## Protein abundance in untreated mouse RAW 264.7 macrophage cells [1-304 of 1825]

RAW 264.7 is a mouse macrophage-like cell line that is widely used to model inflammatory responses, for example to bacterial lipopolysaccharide (LPS). These cells were left untreated and serve as the baseline in a study that tested synthetic honeybee venom peptides for potential effects on inflammation in macrophages. The peptides were candidates selected for binding to TRPV1, a cation channel involved in pain and inflammatory signalling.

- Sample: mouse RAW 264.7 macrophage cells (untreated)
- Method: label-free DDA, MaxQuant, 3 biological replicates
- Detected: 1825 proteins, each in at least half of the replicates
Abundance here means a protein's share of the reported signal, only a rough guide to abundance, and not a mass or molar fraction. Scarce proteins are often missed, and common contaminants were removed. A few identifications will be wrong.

Actb (Actin, cytoplasmic 1): 3.2%; Hspa5 (Endoplasmic reticulum chaperone BiP): 2.5%; Pkm (Pyruvate kinase PKM): 2.5%; Eno1 (Alpha-enolase): 2.2%; Vim (Vimentin): 2.1%; Hsp90b1 (Endoplasmin): 2.1%; Pdia3 (Protein disulfide-isomerase A3): 2%; P4hb (Protein disulfide-isomerase): 2%; Pgk1 (Phosphoglycerate kinase 1): 1.8%; H1-2 (Histone H1.2): 1.5%; Hspa8 (Heat shock cognate 71 kDa protein): 1.5%; Eef1a1 (Elongation factor 1-alpha 1): 1.5%; Ncl (Nucleolin): 1.4%; H2bc4/H2bc9/H2bc7/… (Histone H2B type 1-C/E/G): 1.4%; Ppia (Peptidyl-prolyl cis-trans isomerase A): 1.3%; Anxa5 (Annexin A5): 1.3%; Ptma (Prothymosin alpha): 1.1%; Lmna (Prelamin-A/C): 1%; Hsp90ab1 (Heat shock protein HSP 90-beta): 1%; Lcp1 (Plastin-2): 1%; Rplp2 (Large ribosomal subunit protein P2): 0.97%; Hist1h2af/Hist2h2aa1/H2aj/… (Histone H2A type 1-F): 0.9%; Gapdh (Glyceraldehyde-3-phosphate dehydrogenase): 0.83%; Tpi1 (Triosephosphate isomerase): 0.81%; Hspd1 (60 kDa heat shock protein, mitochondrial): 0.76%.
Aldoa (Fructose-bisphosphate aldolase A): 0.75%; S100a4 (Protein S100-A4): 0.72%; Hspe1 (10 kDa heat shock protein, mitochondrial): 0.72%; Cfl1 (Cofilin-1): 0.67%; Calm3/Calm2/Calm1 (Calmodulin-3): 0.66%; H4c1 (Histone H4): 0.65%; Tuba1b (Tubulin alpha-1B chain): 0.64%; H1-5 (Histone H1.5): 0.59%; Npm1 (Nucleophosmin): 0.59%; Hnrnpa2b1 (Heterogeneous nuclear ribonucleoproteins A2/B1): 0.58%; Pdia6 (Protein disulfide-isomerase A6): 0.54%; Eef2 (Elongation factor 2): 0.54%; Anxa2 (Annexin A2): 0.52%; Ldha (L-lactate dehydrogenase A chain): 0.52%; Mif (Macrophage migration inhibitory factor): 0.5%; Tubb5 (Tubulin beta-5 chain): 0.49%; Pgam1 (Phosphoglycerate mutase 1): 0.46%; Ywhae (14-3-3 protein epsilon): 0.46%; Calr (Calreticulin): 0.46%; Canx (Calnexin): 0.41%; Atp5f1b (ATP synthase F(1) complex catalytic subunit beta, mitochondrial): 0.4%; Tln1 (Talin-1): 0.4%; Atp5f1a (ATP synthase F(1) complex subunit alpha, mitochondrial): 0.36%; Tpm3 (Tropomyosin alpha-3 chain): 0.36%; Hnrnpk (Heterogeneous nuclear ribonucleoprotein K): 0.35%.
Hnrnpf (Heterogeneous nuclear ribonucleoprotein F): 0.35%; Prdx1 (Peroxiredoxin-1): 0.34%; H1-4 (Histone H1.4): 0.33%; Set (Protein SET): 0.32%; Hyou1 (Hypoxia up-regulated protein 1): 0.31%; H3c2/H3c1/H3-3a/… (Histone H3.2): 0.31%; Hnrnpu (Heterogeneous nuclear ribonucleoprotein U): 0.31%; Flna (Filamin-A): 0.3%; Myh9 (Myosin-9): 0.3%; Hnrnpd (Heterogeneous nuclear ribonucleoprotein D0): 0.29%; Lgals1 (Galectin-1): 0.29%; Hspa9 (Stress-70 protein, mitochondrial): 0.29%; Txn (Thioredoxin): 0.29%; Sod1 (Superoxide dismutase [Cu-Zn]): 0.27%; Plec (Plectin): 0.26%; Hnrnpa3 (Heterogeneous nuclear ribonucleoprotein A3): 0.26%; Prdx6 (Peroxiredoxin-6): 0.25%; Fth1 (Ferritin heavy chain): 0.25%; Clic1 (Chloride intracellular channel protein 1): 0.25%; Ywhaz (14-3-3 protein zeta/delta): 0.24%; Eef1d (Elongation factor 1-delta): 0.24%; Coro1a (Coronin-1A): 0.24%; Pfn1 (Profilin-1): 0.24%; Cct2 (T-complex protein 1 subunit beta): 0.24%; Rps27a/Ubc/Ubb/… (Ubiquitin-ribosomal protein eS31 fusion protein): 0.24%.
Myl6 (Myosin light polypeptide 6): 0.23%; Rpl4 (Large ribosomal subunit protein uL4): 0.23%; Rps19 (Small ribosomal subunit protein eS19): 0.23%; Ftl1 (Ferritin light chain 1): 0.23%; Pcbp1 (Poly(rC)-binding protein 1): 0.23%; S100a6 (Protein S100-A6): 0.23%; Bsg (Basigin): 0.22%; Ero1a (ERO1-like protein alpha): 0.22%; Rps25 (Small ribosomal subunit protein eS25): 0.22%; Anp32e (Acidic leucine-rich nuclear phosphoprotein 32 family member E): 0.21%; Ca2 (Carbonic anhydrase 2): 0.21%; Capg (Macrophage-capping protein): 0.2%; Akr1b1 (Aldo-keto reductase family 1 member B1): 0.2%; Slc25a5 (ADP/ATP translocase 2): 0.2%; Pgd (6-phosphogluconate dehydrogenase, decarboxylating): 0.2%; Iqgap1 (Ras GTPase-activating-like protein IQGAP1): 0.2%; Stip1 (Stress-induced-phosphoprotein 1): 0.2%; Hnrnpab (Heterogeneous nuclear ribonucleoprotein A/B): 0.19%; Rplp1 (Large ribosomal subunit protein P1): 0.19%; Cap1 (Adenylyl cyclase-associated protein 1): 0.19%; Rps5 (Small ribosomal subunit protein uS7): 0.19%; Pebp1 (Phosphatidylethanolamine-binding protein 1): 0.18%; Ran (GTP-binding nuclear protein Ran): 0.18%; Ckap4 (Cytoskeleton-associated protein 4): 0.18%; Erp29 (Endoplasmic reticulum resident protein 29): 0.18%.
Rpl7 (Large ribosomal subunit protein uL30): 0.18%; Gsn (Gelsolin): 0.17%; Lmnb1 (Lamin-B1): 0.17%; Tpm4 (Tropomyosin alpha-4 chain): 0.17%; Hsp90aa1 (Heat shock protein HSP 90-alpha): 0.17%; Rps7 (Small ribosomal subunit protein eS7): 0.17%; Phgdh (D-3-phosphoglycerate dehydrogenase): 0.17%; Mdh2 (Malate dehydrogenase, mitochondrial): 0.17%; Vcp (Transitional endoplasmic reticulum ATPase): 0.17%; Atp1a1 (Sodium/potassium-transporting ATPase subunit alpha-1): 0.16%; Cltc (Clathrin heavy chain 1): 0.16%; Rpl7a (Large ribosomal subunit protein eL8): 0.16%; Rps18 (Small ribosomal subunit protein uS13): 0.16%; Pdia4 (Protein disulfide-isomerase A4): 0.16%; Hnrnpm (Heterogeneous nuclear ribonucleoprotein M): 0.16%; Uba1 (Ubiquitin-like modifier-activating enzyme 1): 0.16%; Ckb (Creatine kinase B-type): 0.16%; Anxa1 (Annexin A1): 0.16%; Ptpn6 (Tyrosine-protein phosphatase non-receptor type 6): 0.16%; Hspa4 (Heat shock 70 kDa protein 4): 0.15%; Aldh2 (Aldehyde dehydrogenase, mitochondrial): 0.15%; Pcna (Proliferating cell nuclear antigen): 0.15%; Msn (Moesin): 0.15%; Cct8 (T-complex protein 1 subunit theta): 0.15%; Syncrip (Heterogeneous nuclear ribonucleoprotein Q): 0.15%.
Phb1 (Prohibitin 1): 0.15%; Cct6a (T-complex protein 1 subunit zeta): 0.15%; Crnkl1 (Crooked neck-like protein 1): 0.14%; Hnrnpa1 (Heterogeneous nuclear ribonucleoprotein A1): 0.14%; Rpl6 (Large ribosomal subunit protein eL6): 0.14%; Rps20 (Small ribosomal subunit protein uS10): 0.14%; Cct3 (T-complex protein 1 subunit gamma): 0.14%; Rpn1 (Dolichyl-diphosphooligosaccharide--protein glycosyltransferase subunit 1): 0.14%; Rps3 (Small ribosomal subunit protein uS3): 0.14%; Rpl27a (Large ribosomal subunit protein uL15): 0.14%; Rps8 (Small ribosomal subunit protein eS8): 0.14%; Anp32a (Acidic leucine-rich nuclear phosphoprotein 32 family member A): 0.14%; Rtn4 (Reticulon-4): 0.14%; Cox5a (Cytochrome c oxidase subunit 5A, mitochondrial): 0.13%; Rpsa (Small ribosomal subunit protein uS2): 0.13%; Hnrnpa0 (Heterogeneous nuclear ribonucleoprotein A0): 0.13%; Eif5a/Eif5a2 (Eukaryotic translation initiation factor 5A-1): 0.13%; Got2 (Aspartate aminotransferase, mitochondrial): 0.13%; Eif4a1/Eif4a2 (Eukaryotic initiation factor 4A-I): 0.13%; Rac2 (Ras-related C3 botulinum toxin substrate 2): 0.12%; Asph (Aspartyl/asparaginyl beta-hydroxylase): 0.12%; Ddx5 (Probable ATP-dependent RNA helicase DDX5): 0.12%; Rps12 (Small ribosomal subunit protein eS12): 0.12%; Lamp2 (Lysosome-associated membrane glycoprotein 2): 0.12%; Nme1 (Nucleoside diphosphate kinase A): 0.12%.
Trim28 (Transcription intermediary factor 1-beta): 0.12%; Ybx1 (Y-box-binding protein 1): 0.11%; Rps21 (Small ribosomal subunit protein eS21): 0.11%; Tagln2 (Transgelin-2): 0.11%; Idh2 (Isocitrate dehydrogenase [NADP], mitochondrial): 0.11%; H1-1 (Histone H1.1): 0.11%; Nasp (Nuclear autoantigenic sperm protein): 0.11%; Capza1 (F-actin-capping protein subunit alpha-1): 0.11%; Eef1b (Elongation factor 1-beta): 0.11%; Pfkp (ATP-dependent 6-phosphofructokinase, platelet type): 0.11%; Tkt (Transketolase): 0.11%; Rnh1 (Ribonuclease inhibitor): 0.11%; Hsph1 (Heat shock protein 105 kDa): 0.11%; Arhgdia (Rho GDP-dissociation inhibitor 1): 0.11%; Aco2 (Aconitate hydratase, mitochondrial): 0.1%; Nap1l1 (Nucleosome assembly protein 1-like 1): 0.1%; Rpl31 (Large ribosomal subunit protein eL31): 0.1%; Ptbp1 (Polypyrimidine tract-binding protein 1): 0.1%; C1qbp (Complement component 1 Q subcomponent-binding protein, mitochondrial): 0.1%; Rps9 (Small ribosomal subunit protein uS4): 0.1%; Prdx5 (Peroxiredoxin-5, mitochondrial): 0.1%; Flnb (Filamin-B): 0.1%; Ssr1 (Translocon-associated protein subunit alpha): 0.099%; Prkcsh (Glucosidase 2 subunit beta): 0.099%; Rpl23a (Large ribosomal subunit protein uL23): 0.098%.
St13 (Hsc70-interacting protein): 0.098%; Mrpl12 (Large ribosomal subunit protein bL12m): 0.097%; Glrx3 (Glutaredoxin-3): 0.096%; Ddx39b (Spliceosome RNA helicase Ddx39b): 0.096%; Pabpc1 (Polyadenylate-binding protein 1): 0.096%; Serbp1 (SERPINE1 mRNA-binding protein 1): 0.096%; Hmgb2 (High mobility group protein B2): 0.094%; Tpt1 (Translationally-controlled tumor protein): 0.093%; Rpn2 (Dolichyl-diphosphooligosaccharide--protein glycosyltransferase subunit 2): 0.092%; Cct5 (T-complex protein 1 subunit epsilon): 0.092%; Psme1 (Proteasome activator complex subunit 1): 0.091%; Vars1 (Valine--tRNA ligase): 0.091%; Cd68 (Macrosialin): 0.091%; Ranbp1 (Ran-specific GTPase-activating protein): 0.09%; Atp5pd (ATP synthase peripheral stalk subunit d, mitochondrial): 0.09%; Kpnb1 (Importin subunit beta-1): 0.088%; Anp32b (Acidic leucine-rich nuclear phosphoprotein 32 family member B): 0.087%; Srsf2 (Serine/arginine-rich splicing factor 2): 0.087%; Rpl18 (Large ribosomal subunit protein eL18): 0.086%; Hdgf (Hepatoma-derived growth factor): 0.086%; Rps4x (Small ribosomal subunit protein eS4): 0.086%; Atp2a2 (Sarcoplasmic/endoplasmic reticulum calcium ATPase 2): 0.085%; Rpl11 (Large ribosomal subunit protein uL5): 0.084%; P10404 (MLV-related proviral Env polyprotein): 0.083%; Api5 (Apoptosis inhibitor 5): 0.083%.
Ppid (Peptidyl-prolyl cis-trans isomerase D): 0.083%; Gpi (Glucose-6-phosphate isomerase): 0.082%; Rab7a (Ras-related protein Rab-7a): 0.081%; Stmn1 (Stathmin): 0.081%; Acaa1a/Acaa1b (3-ketoacyl-CoA thiolase A, peroxisomal): 0.081%; Pcbp2 (Poly(rC)-binding protein 2): 0.08%; Actn4 (Alpha-actinin-4): 0.08%; Ptges3 (Prostaglandin E synthase 3): 0.08%; Ctsd (Cathepsin D): 0.08%; P4ha1 (Prolyl 4-hydroxylase subunit alpha-1): 0.079%; Fdps (Farnesyl pyrophosphate synthase): 0.079%; Atp1b3 (Sodium/potassium-transporting ATPase subunit beta-3): 0.079%; Ywhaq (14-3-3 protein theta): 0.079%; Mybbp1a (Myb-binding protein 1A): 0.079%; Rpl22 (Large ribosomal subunit protein eL22): 0.078%; Rps6 (Small ribosomal subunit protein eS6): 0.078%; Srsf1 (Serine/arginine-rich splicing factor 1): 0.078%; Rps28 (Small ribosomal subunit protein eS28): 0.077%; Rpl24 (Large ribosomal subunit protein eL24): 0.077%; Lrrc59 (Leucine-rich repeat-containing protein 59): 0.076%; Lgals3 (Galectin-3): 0.075%; Rpl13 (Large ribosomal subunit protein eL13): 0.075%; Idh1 (Isocitrate dehydrogenase [NADP] cytoplasmic): 0.075%; Rps2 (Small ribosomal subunit protein uS5): 0.075%; Ywhag (14-3-3 protein gamma): 0.075%.
Taldo1 (Transaldolase): 0.075%; Eef1g (Elongation factor 1-gamma): 0.074%; Acta1/Actc1/Acta2/… (Actin, alpha skeletal muscle): 0.074%; Tpd52 (Tumor protein D52): 0.073%; Rps11 (Small ribosomal subunit protein uS17): 0.073%; Rpl12 (Large ribosomal subunit protein uL11): 0.072%; Cndp2 (Cytosolic non-specific dipeptidase): 0.072%; Gdi2 (Rab GDP dissociation inhibitor beta): 0.072%; Ube2n (Ubiquitin-conjugating enzyme E2 N): 0.072%; Psap (Prosaposin): 0.072%; Pgls (6-phosphogluconolactonase): 0.071%; Atp5f1d (ATP synthase F(1) complex subunit delta, mitochondrial): 0.071%; Sarnp (SAP domain-containing ribonucleoprotein): 0.071%; Atp5pf (ATP synthase peripheral stalk subunit F6, mitochondrial): 0.071%; Calu (Calumenin): 0.07%; Ctsb (Cathepsin B): 0.07%; Acat1 (Acetyl-CoA acetyltransferase, mitochondrial): 0.069%; Sars1 (Serine--tRNA ligase, cytoplasmic): 0.069%; Rplp0 (Large ribosomal subunit protein uL10): 0.068%; Aldoc (Fructose-bisphosphate aldolase C): 0.068%; Rps14 (Small ribosomal subunit protein uS11): 0.067%; Rbbp7 (Histone-binding protein RBBP7): 0.067%; Mdh1 (Malate dehydrogenase, cytoplasmic): 0.067%; Manf (Mesencephalic astrocyte-derived neurotrophic factor): 0.067%; Rab11b/Rab11a (Ras-related protein Rab-11B): 0.066%.
Txndc5 (Thioredoxin domain-containing protein 5): 0.066%; Lyz2 (Lysozyme C-2): 0.066%; Aprt (Adenine phosphoribosyltransferase): 0.065%; Srsf6 (Serine/arginine-rich splicing factor 6): 0.065%; Hnrnpc (Heterogeneous nuclear ribonucleoproteins C1/C2): 0.065%; Banf1 (Barrier-to-autointegration factor): 0.065%; Ctsz (Cathepsin Z): 0.065%; Myl12b/Myl9 (Myosin regulatory light chain 12B): 0.064%; Snx5 (Sorting nexin-5): 0.063%; Cd14 (Monocyte differentiation antigen CD14): 0.063%; Rab1a (Ras-related protein Rab-1A): 0.062%; Tubb4b (Tubulin beta-4B chain): 0.062%; Sfpq (Splicing factor, proline- and glutamine-rich): 0.062%; Ppib (Peptidyl-prolyl cis-trans isomerase B): 0.061%; Tcp1 (T-complex protein 1 subunit alpha): 0.061%; Park7 (Parkinson disease protein 7 homolog): 0.061%; Cct4 (T-complex protein 1 subunit delta): 0.06%; Tubb6 (Tubulin beta-6 chain): 0.06%; Basp1 (Brain acid soluble protein 1): 0.06%; Rpl23 (Large ribosomal subunit protein uL14): 0.06%; Itgb2 (Integrin beta-2): 0.059%; Rpl14 (Large ribosomal subunit protein eL14): 0.059%; Rps16 (Small ribosomal subunit protein uS9): 0.059%; Mbnl1 (Muscleblind-like protein 1): 0.059%; Prdx2 (Peroxiredoxin-2): 0.059%.
M6pr (Cation-dependent mannose-6-phosphate receptor): 0.058%; Tmsb10/Tmsb4x (Thymosin beta-10): 0.058%; Ube2v1 (Ubiquitin-conjugating enzyme E2 variant 1): 0.057%; Cyb5a (Cytochrome b5): 0.056%; Eif4g1 (Eukaryotic translation initiation factor 4 gamma 1): 0.056%; Cacybp (Calcyclin-binding protein): 0.056%; Sh3bgrl3 (SH3 domain-binding glutamic acid-rich-like protein 3): 0.056%; Tmpo (Lamina-associated polypeptide 2, isoforms beta/delta/epsilon/gamma): 0.056%; Cdc42 (Cell division control protein 42 homolog): 0.056%; Atic (Bifunctional purine biosynthesis protein ATIC): 0.055%; Mki67 (Proliferation marker protein Ki-67): 0.055%; Efhd2 (EF-hand domain-containing protein D2): 0.054%; Dync1h1 (Cytoplasmic dynein 1 heavy chain 1): 0.054%; Pfkl (ATP-dependent 6-phosphofructokinase, liver type): 0.054%; Shmt2 (Serine hydroxymethyltransferase, mitochondrial): 0.054%; Khsrp (Far upstream element-binding protein 2): 0.054%; Ywhab (14-3-3 protein beta/alpha): 0.053%; Snd1 (Staphylococcal nuclease domain-containing protein 1): 0.053%; Idh3a (Isocitrate dehydrogenase [NAD] subunit alpha, mitochondrial): 0.053%; Ddx3x/D1Pas1 (ATP-dependent RNA helicase DDX3X): 0.053%; Atp6v1b2 (V-type proton ATPase subunit B, brain isoform): 0.052%; Srsf3 (Serine/arginine-rich splicing factor 3): 0.052%; Hmgb1 (High mobility group protein B1): 0.051%; Ruvbl1 (RuvB-like 1): 0.051%; Rpl9 (Large ribosomal subunit protein uL6): 0.051%.
Nucb1 (Nucleobindin-1): 0.05%; Ostf1 (Osteoclast-stimulating factor 1): 0.05%; Rbm39 (RNA-binding protein 39): 0.05%; Pa2g4 (Proliferation-associated protein 2G4): 0.049%.

The most abundant proteins are typical of a fast-growing cultured cell: cytoplasmic actin and vimentin, glycolytic enzymes such as pyruvate kinase and alpha-enolase, and ER chaperones including BiP, endoplasmin and several protein disulfide-isomerases. Leukocyte proteins such as plastin-2 and integrin beta-2 are also detected, consistent with the myeloid origin of the line. The three replicates are separate cultures of a single cell line, not samples from different animals.